**Compounds identified in a 2014 Sangiovese-based red wine blend (Vitis vinifera)**

This red wine from the 2014 vintage blends Sangiovese with Merlot and Cabernet Sauvignon. It was analysed by liquid chromatography with tandem mass spectrometry, and compounds were named by matching fragment spectra to reference libraries. The sample is part of a large collection of foods processed under a common protocol.

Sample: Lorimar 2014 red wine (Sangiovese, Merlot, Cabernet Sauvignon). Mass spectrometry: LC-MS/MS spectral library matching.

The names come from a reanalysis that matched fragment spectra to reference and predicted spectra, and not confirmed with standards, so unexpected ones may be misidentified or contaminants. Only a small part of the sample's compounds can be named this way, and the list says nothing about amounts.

Indolelactic acid
Phenylalanine
Tetrahydroharman-3-carboxylic acid
Tryptophan
Tyrosine

Several of the identified compounds come from aromatic amino acids. Indolelactic acid is a microbial metabolite of tryptophan, and tetrahydroharman-3-carboxylic acid is a beta-carboline typical of fermented beverages.